# Proteins in serum extracellular vesicles from Leishmania infantum-infected BALB/c mice receiving PBS

BALB/c mice were infected intravenously with Leishmania infantum, the parasite that causes visceral leishmaniasis, and given PBS injections twice a week as the non-immunosuppressed control for anti-TNF treatment. Serum was taken six weeks after infection and pooled across the animals of the group. Extracellular vesicles were then isolated by size-exclusion chromatography followed by ultracentrifugation and analysed by label-free proteomics.

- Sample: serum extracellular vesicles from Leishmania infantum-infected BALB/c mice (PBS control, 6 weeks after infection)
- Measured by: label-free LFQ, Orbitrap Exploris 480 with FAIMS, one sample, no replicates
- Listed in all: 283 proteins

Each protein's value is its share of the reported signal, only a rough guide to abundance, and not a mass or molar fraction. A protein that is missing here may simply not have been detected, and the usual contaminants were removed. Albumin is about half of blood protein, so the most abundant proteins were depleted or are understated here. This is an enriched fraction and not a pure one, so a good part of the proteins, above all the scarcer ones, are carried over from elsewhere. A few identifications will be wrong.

| rank | gene | protein name | abundance (ppm) | known location |
| --- | --- | --- | --- | --- |
| 1 | Ighm | Immunoglobulin heavy constant mu | 140000 | secreted and cell membrane |
| 2 | Alb | Albumin | 100000 | secreted |
| 3 | Igkc | Immunoglobulin kappa constant | 57000 |  |
| 4 | Stom | Stomatin | 45000 | cell membrane and cytoplasm |
| 5 | Hbb-b1 | Hemoglobin subunit beta-1 | 44000 |  |
| 6 | Hba | Hemoglobin subunit alpha | 43000 |  |
| 7 | Slc4a1 | Band 3 anion transport protein | 25000 | cell membrane and basolateral cell membrane |
| 8 | Hbb-b2 | Hemoglobin subunit beta-2 | 22000 |  |
| 9 | Actb/Actg1 | Actin, cytoplasmic 1 | 20000 | cytoplasm and cytoskeleton |
| 10 | Apoe | Apolipoprotein E | 19000 | secreted and extracellular space |
| 11 | Tf | Serotransferrin | 17000 | secreted |
| 12 | Apoa1 | Apolipoprotein A-I | 15000 | secreted |
| 13 | Itga2b | Integrin alpha-IIb | 13000 | membrane |
| 14 | C3 | Complement C3 | 10000 | secreted and cell surface |
| 15 | C1qb | Complement C1q subcomponent subunit B | 10000 | secreted and cell surface |
| 16 | Serpina3k | Serine protease inhibitor A3K | 9700 | secreted |
| 17 | Aqp1 | Aquaporin-1 | 9600 | cell membrane |
| 18 | P01723 | Ig lambda-1 chain V region | 8100 |  |
| 19 | Itgb3 | Integrin beta-3 | 8000 | cell membrane and cell projection |
| 20 | Fn1 | Fibronectin | 7700 | secreted and extracellular space |
| 21 | P06330 | Ig heavy chain V region AC38 205.12 | 7600 |  |
| 22 | Rap1b | Ras-related protein Rap-1b | 7400 | cell membrane and cytoplasm |
| 23 | Ighg1 | Ig gamma-1 chain C region secreted form | 7300 | secreted |
| 24 | Ces1c | Carboxylesterase 1C | 7300 | endoplasmic reticulum |
| 25 | P01790 | Ig heavy chain V region M511 | 7200 |  |
| 26 | Fermt3 | Fermitin family homolog 3 | 6900 | cell projection and podosome |
| 27 | Rnase4 | Ribonuclease 4 | 6900 | secreted |
| 28 | Bsg | Basigin | 6800 | cell membrane and photoreceptor inner segment |
| 29 | P01631 | Ig kappa chain V-II region 26-10 | 6700 |  |
| 30 | Serpina1c/Serpina1a | Alpha-1-antitrypsin 1-3 | 6200 | secreted |
| 31 | Flna | Filamin-A | 5800 | cytoplasm and cell cortex |
| 32 | P01679 | Ig kappa chain V-VI region J539 | 5800 |  |
| 33 | Itgb1 | Integrin beta-1 | 5700 | cell membrane and cell projection |
| 34 | Pzp | Pregnancy zone protein | 5500 | secreted |
| 35 | Itga6 | Integrin alpha-6 | 5400 | cell membrane |
| 36 | Uba52/Rps27a/Ubb/… | Ubiquitin-ribosomal protein eL40 fusion protein | 5400 | cytoplasm and nucleus |
| 37 | C1qa | Complement C1q subcomponent subunit A | 5300 | secreted and cell surface |
| 38 | Hspa8 | Heat shock cognate 71 kDa protein | 5000 | cytoplasm and melanosome |
| 39 | P01645 | Ig kappa chain V-V region HP 93G7 | 4900 |  |
| 40 | C4b | Complement C4-B | 4800 | secreted and cell surface |
| 41 | Apob | Apolipoprotein B-100 | 4600 | cytoplasm and secreted |
| 42 | Ehd1 | EH domain-containing protein 1 | 4200 | recycling endosome membrane and early endosome membrane |
| 43 | P01806 | Ig heavy chain V region 441 | 4000 |  |
| 44 | P01801 | Ig heavy chain V-III region J606 | 3800 |  |
| 45 | P03987 | Ig gamma-3 chain C region | 3600 | cell membrane and secreted |
| 46 | Ywhaz | 14-3-3 protein zeta/delta | 3500 | cytoplasm and melanosome |
| 47 | Apoc3 | Apolipoprotein C-III | 3500 | secreted |
| 48 | Gp1bb | Platelet glycoprotein Ib beta chain | 3400 | membrane |
| 49 | Tfrc | Transferrin receptor protein 1 | 3200 | cell membrane and melanosome |
| 50 | C1qc | Complement C1q subcomponent subunit C | 3200 | secreted and cell surface |
| 51 | Anxa5 | Annexin A5 | 3100 |  |
| 52 | Dpp4 | Dipeptidyl peptidase 4 | 3000 | secreted and cell membrane |
| 53 | Cd5l | CD5 antigen-like | 2900 | secreted and cytoplasm |
| 54 | Cav1 | Caveolin-1 | 2900 | Golgi and cell membrane |
| 55 | Igkv9-120 | Immunoglobulin kappa chain variable 9-120 | 2800 |  |
| 56 | P01670 | Ig kappa chain V-III region PC 6684 | 2800 |  |
| 57 | Serpina1b/Serpina1d | Alpha-1-antitrypsin 1-2 | 2800 | secreted |
| 58 | Tln1 | Talin-1 | 2700 | cell projection and ruffle membrane |
| 59 | Slc44a1 | Choline transporter-like protein 1 | 2700 | cell membrane and mitochondrion |
| 60 | Vcp | Transitional endoplasmic reticulum ATPase | 2700 | cytoplasm and cytosol |
| 61 | Cd36 | Platelet glycoprotein 4 | 2700 | cell membrane and apical cell membrane |
| 62 | Gypa | Glycophorin-A | 2500 | membrane |
| 63 | Mug1 | Murinoglobulin-1 | 2500 | secreted |
| 64 | Adam10 | Disintegrin and metalloproteinase domain-containing protein 10 | 2400 | cell membrane and Golgi |
| 65 | Slc2a3 | Solute carrier family 2, facilitated glucose transporter member 3 | 2400 | cell membrane and perikaryon |
| 66 | Gp1ba | Platelet glycoprotein Ib alpha chain | 2400 | membrane |
| 67 | Clec1b | C-type lectin domain family 1 member B | 2300 | membrane |
| 68 | Vtn | Vitronectin | 2300 | secreted and extracellular space |
| 69 | Ighg2b | Immunoglobulin heavy constant gamma 2B | 2300 | cell membrane and secreted |
| 70 | Cd82 | CD82 antigen | 2200 | cell membrane and cytoplasmic vesicle |
| 71 | Gnai2 | Guanine nucleotide-binding protein G(i) subunit alpha-2 | 2200 | cytoplasm and cytoskeleton |
| 72 | Ighg/Ighg2a | Ig gamma-2A chain C region, A allele | 2100 |  |
| 73 | Thbs1 | Thrombospondin-1 | 2100 | secreted and cell surface |
| 74 | Olfm4 | Olfactomedin-4 | 2100 | secreted and extracellular space |
| 75 | Ywhah | 14-3-3 protein eta | 2000 | cytoplasm |
| 76 | Eef1a1/Eef1a2 | Elongation factor 1-alpha 1 | 2000 | cytoplasm and nucleus |
| 77 | Tubb1 | Tubulin beta-1 chain | 2000 | cytoplasm and cytoskeleton |
| 78 | Cfh | Complement factor H | 2000 | secreted |
| 79 | Plek | Pleckstrin | 1900 |  |
| 80 | Tuba1b | Tubulin alpha-1B chain | 1900 | cytoplasm and cytoskeleton |
| 81 | Apoc1 | Apolipoprotein C-I | 1800 | secreted |
| 82 | Iglc2 | Ig lambda-2 chain C region | 1700 |  |
| 83 | Tubb4b/Tubb4a | Tubulin beta-4B chain | 1700 | cytoplasm and cytoskeleton |
| 84 | Clu | Clusterin | 1600 | secreted and nucleus |
| 85 | Ehd4 | EH domain-containing protein 4 | 1500 | early endosome membrane and recycling endosome membrane |
| 86 | Mbl2 | Mannose-binding protein C | 1500 | secreted |
| 87 | Rab27b | Ras-related protein Rab-27B | 1500 | membrane and late endosome |
| 88 | Gnb2/Gnb4 | Guanine nucleotide-binding protein G(I)/G(S)/G(T) subunit beta-2 | 1400 | cytoplasm and perinuclear region |
| 89 | Cfl1 | Cofilin-1 | 1400 | nucleus and cytoplasm |
| 90 | Atp1a1 | Sodium/potassium-transporting ATPase subunit alpha-1 | 1400 | cell membrane and basolateral cell membrane |
| 91 | P01630 | Ig kappa chain V-II region 7S34.1 | 1400 |  |
| 92 | Trpc6/Trpc3/Trpc7 | Short transient receptor potential channel 6 | 1400 | cell membrane |
| 93 | Gapdh | Glyceraldehyde-3-phosphate dehydrogenase | 1400 | cytoplasm and cytosol |
| 94 | P01843 | Ig lambda-1 chain C region | 1400 |  |
| 95 | Myh9 | Myosin-9 | 1400 | cytoplasm and cytoskeleton |
| 96 | Anxa2 | Annexin A2 | 1400 | secreted and extracellular space |
| 97 | Treml1 | Trem-like transcript 1 protein | 1300 | cell membrane and cytoplasm |
| 98 | Fga | Fibrinogen alpha chain | 1300 | secreted |
| 99 | Pfn1 | Profilin-1 | 1300 | cytoplasm and cytoskeleton |
| 100 | Fgg | Fibrinogen gamma chain | 1300 | secreted |
| 101 | Tuba4a | Tubulin alpha-4A chain | 1300 | cytoplasm and cytoskeleton |
| 102 | Anxa7 | Annexin A7 | 1300 |  |
| 103 | Fgb | Fibrinogen beta chain | 1300 | secreted |
| 104 | Snap23 | Synaptosomal-associated protein 23 | 1300 | cell membrane and synapse |
| 105 | Gc | Vitamin D-binding protein | 1200 | secreted |
| 106 | Parvb | Beta-parvin | 1200 | cell junction and focal adhesion |
| 107 | Anxa6 | Annexin A6 | 1200 | cytoplasm and melanosome |
| 108 | Aldoa | Fructose-bisphosphate aldolase A | 1200 | cytoplasm and myofibril |
| 109 | Mpp1 | 55 kDa erythrocyte membrane protein | 1200 | cell membrane and cell projection |
| 110 | Igkv6-17 | Immunoglobulin kappa chain variable 6-17 | 1200 |  |
| 111 | Pkm | Pyruvate kinase PKM | 1200 | cytoplasm and nucleus |
| 112 | Anxa1 | Annexin A1 | 1100 | nucleus and cytoplasm |
| 113 | Apoa4 | Apolipoprotein A-IV | 1100 | secreted |
| 114 | Ca2 | Carbonic anhydrase 2 | 1100 | cytoplasm and cell membrane |
| 115 | Gnb1 | Guanine nucleotide-binding protein G(I)/G(S)/G(T) subunit beta-1 | 1100 |  |
| 116 | H2-K1 | H-2 class I histocompatibility antigen, K-D alpha chain | 1100 | membrane |
| 117 | Hpx | Hemopexin | 1100 | secreted |
| 118 | Ilk | Scaffold protein ILK | 1100 | cell junction and focal adhesion |
| 119 | Slc16a1 | Monocarboxylate transporter 1 | 1100 | cell membrane and basolateral cell membrane |
| 120 | Atp1b1 | Sodium/potassium-transporting ATPase subunit beta-1 | 1100 | cell membrane and apical cell membrane |
| 121 | Gsn | Gelsolin | 1100 | cytoplasm and cytoskeleton |
| 122 | Hrg | Histidine-rich glycoprotein | 1100 | secreted |
| 123 | Rac1 | Ras-related C3 botulinum toxin substrate 1 | 1100 | cell membrane and melanosome |
| 124 | Fcn1 | Ficolin-1 | 1100 | secreted and cell membrane |
| 125 | H2-D1 | H-2 class I histocompatibility antigen, D-D alpha chain | 1100 | membrane |
| 126 | Rab11a/Rab11b | Ras-related protein Rab-11A | 1100 | cell membrane and endosome membrane |
| 127 | Steap3 | Metalloreductase STEAP3 | 1100 | endosome membrane |
| 128 | Ezr | Ezrin | 1000 | apical cell membrane and cell projection |
| 129 | Itga2 | Integrin alpha-2 | 1000 | membrane |
| 130 | F5 | Coagulation factor V | 1000 | secreted |
| 131 | Cltc | Clathrin heavy chain 1 | 1000 | cytoplasmic vesicle membrane and membrane |
| 132 | Itih2 | Inter-alpha-trypsin inhibitor heavy chain H2 | 990 | secreted |
| 133 | Hmgb1 | High mobility group protein B1 | 980 | nucleus and cytoplasm |
| 134 | Pon1 | Serum paraoxonase/arylesterase 1 | 980 | secreted and extracellular space |
| 135 | Ank1 | Ankyrin-1 | 980 | cytoplasm and cytoskeleton |
| 136 | P18527 | Ig heavy chain V region 914 | 970 |  |
| 137 | Rab6a/Rab6b | Ras-related protein Rab-6A | 970 | Golgi and cytoplasmic vesicle |
| 138 | Bst1 | ADP-ribosyl cyclase/cyclic ADP-ribose hydrolase 2 | 960 | cell membrane |
| 139 | Tspan9 | Tetraspanin-9 | 960 | membrane |
| 140 | Prdx2 | Peroxiredoxin-2 | 950 | cytoplasm |
| 141 | F2 | Prothrombin | 950 |  |
| 142 | Atp2a2 | Sarcoplasmic/endoplasmic reticulum calcium ATPase 2 | 940 | endoplasmic reticulum and sarcoplasmic reticulum membrane |
| 143 | Sdcbp | Syntenin-1 | 930 | cell junction and focal adhesion |
| 144 | Ehd2 | EH domain-containing protein 2 | 920 | cell membrane and membrane |
| 145 | Vcl | Vinculin | 880 | cell membrane and cell junction |
| 146 | Itih4 | Inter alpha-trypsin inhibitor, heavy chain 4 | 810 | secreted |
| 147 | Cfb | Complement factor B | 810 | secreted and cell surface |
| 148 | Tspan14 | Tetraspanin-14 | 800 | cell membrane |
| 149 | Pgk1 | Phosphoglycerate kinase 1 | 780 | cytoplasm and cytosol |
| 150 | Itih1 | Inter-alpha-trypsin inhibitor heavy chain H1 | 770 | secreted |
| 151 | Rab8b | Ras-related protein Rab-8B | 770 | cell membrane and cytoplasmic vesicle |
| 152 | Clic1 | Chloride intracellular channel protein 1 | 760 | nucleus and cytoplasm |
| 153 | Ifitm3 | Interferon-induced transmembrane protein 3 | 750 | cell membrane and late endosome membrane |
| 154 | Atp2a1 | Sarcoplasmic/endoplasmic reticulum calcium ATPase 1 | 740 | endoplasmic reticulum and sarcoplasmic reticulum membrane |
| 155 | Cp | Ceruloplasmin | 730 | secreted |
| 156 | Igkv12-41 | Immunoglobulin kappa chain variable 12-41 | 730 |  |
| 157 | Abcg2 | Broad substrate specificity ATP-binding cassette transporter ABCG2 | 730 | cell membrane and apical cell membrane |
| 158 | Rab7a | Ras-related protein Rab-7a | 720 | cytoplasmic vesicle and phagosome membrane |
| 159 | Msn | Moesin | 710 | cell membrane and cytoplasm |
| 160 | Slamf1 | Signaling lymphocytic activation molecule | 710 | cell membrane |
| 161 | C1s1/C1s2 | Complement C1s-1 subcomponent | 700 | secreted and cell surface |
| 162 | Serping1 | Plasma protease C1 inhibitor | 700 | secreted |
| 163 | Serpinc1 | Antithrombin-III | 690 | secreted and extracellular space |
| 164 | Ywhae | 14-3-3 protein epsilon | 680 | nucleus and cytoplasm |
| 165 | Orm1 | Alpha-1-acid glycoprotein 1 | 680 | secreted |
| 166 | Gypc | Glycophorin-C | 670 | cell membrane |
| 167 | Atp2a3 | Sarcoplasmic/endoplasmic reticulum calcium ATPase 3 | 670 | endoplasmic reticulum and sarcoplasmic reticulum membrane |
| 168 | Cavin1 | Caveolae-associated protein 1 | 660 | membrane and caveola |
| 169 | Epb41 | Protein 4.1 | 650 | nucleus and cytoplasm |
| 170 | Hdgfl3 | Hepatoma-derived growth factor-related protein 3 | 640 | nucleus |
| 171 | Ldha | L-lactate dehydrogenase A chain | 610 | cytoplasm |
| 172 | Ywhag | 14-3-3 protein gamma | 610 | cytoplasm and cytosol |
| 173 | Alox12 | Polyunsaturated fatty acid lipoxygenase ALOX12 | 610 | cytoplasm and cytosol |
| 174 | F11r | Junctional adhesion molecule A | 610 | cell junction and tight junction |
| 175 | Anxa11 | Annexin A11 | 600 | cytoplasm and melanosome |
| 176 | Plg | Plasminogen | 590 | secreted |
| 177 | Glul | Glutamine synthetase | 590 | cytoplasm and cytosol |
| 178 | H2-Ab1 | H-2 class II histocompatibility antigen, A-D beta chain | 590 | membrane |
| 179 | Epb42 | Protein 4.2 | 580 | cell membrane and cytoplasm |
| 180 | Kng1 | Kininogen-1 | 570 | secreted and extracellular space |
| 181 | Capn5 | Calpain-5 | 570 |  |
| 182 | Stx7 | Syntaxin-7 | 570 | early endosome membrane |
| 183 | Lyn | Tyrosine-protein kinase Lyn | 570 | cell membrane and nucleus |
| 184 | Ehd3 | EH domain-containing protein 3 | 570 | recycling endosome membrane and cell membrane |
| 185 | Itgb2 | Integrin beta-2 | 570 | cell membrane and membrane raft |
| 186 | Apcs | Serum amyloid P-component | 550 | secreted |
| 187 | Thy1 | Thy-1 membrane glycoprotein | 550 | cell membrane |
| 188 | Rab5c | Ras-related protein Rab-5C | 540 | cell membrane and early endosome membrane |
| 189 | Cyp2d10/Cyp2d11 | Cytochrome P450 2D10 | 540 | endoplasmic reticulum and microsome membrane |
| 190 | Pm20d1 | N-fatty-acyl-amino acid synthase/hydrolase PM20D1 | 530 | secreted |
| 191 | Ptprj | Receptor-type tyrosine-protein phosphatase eta | 530 | cell membrane and cell projection |
| 192 | Mpig6b | Megakaryocyte and platelet inhibitory receptor G6b | 530 | cell membrane |
| 193 | Rap2b | Ras-related protein Rap-2b | 520 | recycling endosome membrane |
| 194 | Lrrn4 | Leucine-rich repeat neuronal protein 4 | 520 | membrane |
| 195 | H2-Q10 | H-2 class I histocompatibility antigen, Q10 alpha chain | 500 | membrane |
| 196 | Cd226 | CD226 antigen | 500 | cell membrane |
| 197 | Src | Proto-oncogene tyrosine-protein kinase Src | 480 | cell membrane and mitochondrion |
| 198 | Scamp2 | Secretory carrier-associated membrane protein 2 | 480 | Golgi and recycling endosome membrane |
| 199 | Afm | Afamin | 470 | secreted |
| 200 | Stx11 | Syntaxin-11 | 470 | membrane and Golgi |
| 201 | Ttr | Transthyretin | 460 | secreted |
| 202 | Eno1 | Alpha-enolase | 450 | cytoplasm and cell membrane |
| 203 | Mfsd2b | Sphingosine-1-phosphate transporter MFSD2B | 450 | cell membrane |
| 204 | Daam1 | Disheveled-associated activator of morphogenesis 1 | 450 | cytoplasm and cytoskeleton |
| 205 | Adipoq | Adiponectin | 450 | secreted |
| 206 | Slc44a2 | Choline transporter-like protein 2 | 450 | cell membrane and mitochondrion |
| 207 | Myct1 | Myc target protein 1 | 440 | nucleus |
| 208 | Tnc | Tenascin | 440 | secreted and extracellular space |
| 209 | Myo1c | Unconventional myosin-Ic | 440 | cytoplasm and nucleus |
| 210 | Arhgdib | Rho GDP-dissociation inhibitor 2 | 430 | cytoplasm and cytosol |
| 211 | Prkca | Protein kinase C alpha type | 430 | cytoplasm and cell membrane |
| 212 | Slc3a2 | Amino acid transporter heavy chain SLC3A2 | 420 | apical cell membrane and cell membrane |
| 213 | Cyfip1/Cyfip2 | Cytoplasmic FMR1-interacting protein 1 | 410 | cytoplasm and perinuclear region |
| 214 | H1-0 | Histone H1.0 | 410 | nucleus and chromosome |
| 215 | C1ra/C1rb | Complement C1r-A subcomponent | 400 | secreted and cell surface |
| 216 | Anpep | Aminopeptidase N | 390 | cell membrane |
| 217 | Abcb6 | ATP-binding cassette sub-family B member 6 | 390 | cell membrane and mitochondrion |
| 218 | Anxa3 | Annexin A3 | 390 |  |
| 219 | Rras/Rras2 | Ras-related protein R-Ras | 390 | cell membrane |
| 220 | Gpm6a | Neuronal membrane glycoprotein M6-a | 390 | cell membrane and cell projection |
| 221 | Gpld1 | Phosphatidylinositol-glycan-specific phospholipase D | 390 | secreted |
| 222 | Rasa3 | Ras GTPase-activating protein 3 | 380 |  |
| 223 | Gpx3 | Glutathione peroxidase 3 | 380 | secreted |
| 224 | Kel | Kell blood group glycoprotein homolog | 380 | cell membrane |
| 225 | Nherf1 | Na(+)/H(+) exchange regulatory cofactor NHE-RF1 | 380 | cytoplasm and apical cell membrane |
| 226 | Xpnpep2 | Xaa-Pro aminopeptidase 2 | 370 | cell membrane |
| 227 | Bst2 | Bone marrow stromal antigen 2 | 360 | Golgi and cell membrane |
| 228 | Slc16a10 | Monocarboxylate transporter 10 | 360 | cell membrane and basolateral cell membrane |
| 229 | M6pr | Cation-dependent mannose-6-phosphate receptor | 350 | lysosome |
| 230 | Hspa5 | Endoplasmic reticulum chaperone BiP | 340 | endoplasmic reticulum and melanosome |
| 231 | Reln | Reelin | 340 | secreted and extracellular space |
| 232 | P01878 | Ig alpha chain C region | 330 |  |
| 233 | Arf3/Arf1/Arf2 | ADP-ribosylation factor 3 | 330 | Golgi and cytoplasm |
| 234 | Slc14a1 | Urea transporter 1 | 330 | cell membrane and basolateral cell membrane |
| 235 | Nras/Kras/Hras | GTPase NRas | 330 | cell membrane and Golgi |
| 236 | Chmp4b | Charged multivesicular body protein 4b | 330 | cytoplasm and cytosol |
| 237 | Serpinf2 | Alpha-2-antiplasmin | 330 | secreted |
| 238 | Dlat | Dihydrolipoyllysine-residue acetyltransferase component of pyruvate dehydrogenase complex, mitochondrial | 320 | mitochondrion |
| 239 | Rab14 | Ras-related protein Rab-14 | 320 | recycling endosome and early endosome membrane |
| 240 | Atp2b4 | Plasma membrane calcium-transporting ATPase 4 | 320 | membrane and cell projection |
| 241 | Ephx1 | Epoxide hydrolase 1 | 320 | microsome membrane and endoplasmic reticulum |
| 242 | Inhca | Inhibitor of carbonic anhydrase | 310 | secreted |
| 243 | Ano6 | Anoctamin-6 | 310 | cell membrane |
| 244 | Wdr1 | WD repeat-containing protein 1 | 310 | cytoplasm and cytoskeleton |
| 245 | Anxa4 | Annexin A4 | 300 | zymogen granule membrane |
| 246 | Cpn2 | Carboxypeptidase N subunit 2 | 290 | secreted |
| 247 | Gnaz | Guanine nucleotide-binding protein G(z) subunit alpha | 290 | membrane |
| 248 | Stxbp2 | Syntaxin-binding protein 2 | 290 |  |
| 249 | Klkb1 | Plasma kallikrein | 280 | secreted |
| 250 | Plxna4 | Plexin-A4 | 280 | cell membrane |
| 251 | Spn | Leukosialin | 280 | membrane and cell projection |
| 252 | Tgm2 | Protein-glutamine gamma-glutamyltransferase 2 | 270 | cytoplasm and cytosol |
| 253 | Cyp2d26 | Cytochrome P450 2D26 | 270 | endoplasmic reticulum and microsome membrane |
| 254 | Ces1d | Carboxylesterase 1D | 270 | endoplasmic reticulum and cytoplasm |
| 255 | Atp6v0a1 | V-type proton ATPase 116 kDa subunit a 1 | 270 | cytoplasmic vesicle and clathrin-coated vesicle membrane |
| 256 | Tmed10 | Transmembrane emp24 domain-containing protein 10 | 260 | endoplasmic reticulum and Golgi |
| 257 | Rdh7 | Retinol dehydrogenase 7 | 260 | microsome and endoplasmic reticulum |
| 258 | Atp8a1 | Phospholipid-transporting ATPase IA | 250 | cytoplasmic vesicle and secretory vesicle |
| 259 | Gdi2 | Rab GDP dissociation inhibitor beta | 250 | cytoplasm and membrane |
| 260 | Pdia3 | Protein disulfide-isomerase A3 | 250 | endoplasmic reticulum and melanosome |
| 261 | Itgal | Integrin alpha-L | 230 | cell membrane |
| 262 | Reep6 | Receptor expression-enhancing protein 6 | 230 | endoplasmic reticulum and cytoplasmic vesicle |
| 263 | Asgr1 | Asialoglycoprotein receptor 1 | 210 | membrane |
| 264 | Cyb5r3 | NADH-cytochrome b5 reductase 3 | 210 | endoplasmic reticulum and mitochondrion |
| 265 | Sptb | Spectrin beta chain, erythrocytic | 200 | cytoplasm and cytoskeleton |
| 266 | Stxbp3 | Syntaxin-binding protein 3 | 200 | cytoplasm and cytosol |
| 267 | Pltp | Phospholipid transfer protein | 200 | secreted and nucleus |
| 268 | Slc25a4 | ADP/ATP translocase 1 | 190 | mitochondrion and membrane |
| 269 | Serpina10 | Protein Z-dependent protease inhibitor | 190 | secreted |
| 270 | Spta1 | Spectrin alpha chain, erythrocytic 1 | 190 | cytoplasm and cytoskeleton |
| 271 | Psma7/Psma8 | Proteasome subunit alpha type-7 | 190 | cytoplasm and nucleus |
| 272 | Ywhab | 14-3-3 protein beta/alpha | 180 | cytoplasm and melanosome |
| 273 | Atp6v0d1 | V-type proton ATPase subunit d 1 | 170 | membrane and lysosome |
| 274 | Napa | Alpha-soluble NSF attachment protein | 160 | cell membrane |
| 275 | Ptgfrn | Prostaglandin F2 receptor negative regulator | 150 | endoplasmic reticulum and Golgi |
| 276 | Lrp1 | Prolow-density lipoprotein receptor-related protein 1 | 150 | cell membrane and membrane |
| 277 | Gpx1 | Glutathione peroxidase 1 | 150 | cytoplasm and mitochondrion |
| 278 | Uba1 | Ubiquitin-like modifier-activating enzyme 1 | 140 | cytoplasm and mitochondrion |
| 279 | Aldh1l1 | Cytosolic 10-formyltetrahydrofolate dehydrogenase | 110 | cytoplasm and cytosol |
| 280 | Rab2a/Rab2b | Ras-related protein Rab-2A | 90 | endoplasmic reticulum and melanosome |
| 281 | Pcyox1 | Prenylcysteine oxidase 1 | 73 | lysosome |
| 282 | Serpinf1 | Pigment epithelium-derived factor | 50 | secreted and melanosome |
| 283 | Slc2a2 | Solute carrier family 2, facilitated glucose transporter member 2 | 30 | cell membrane |

Erythrocyte membrane proteins rank high, including stomatin, band 3 and aquaporin-1, along with the platelet integrin pair alpha-IIb and beta-3, which points to vesicles shed by red cells and platelets. Immunoglobulins, albumin, apolipoproteins and complement are abundant plasma proteins that co-isolate with serum vesicles rather than vesicle cargo proper. Hemoglobin may partly reflect hemolysis during blood collection. Values are percentage shares of the total signal, not absolute amounts, and the replicates are repeat injections of one pooled sample, not separate animals.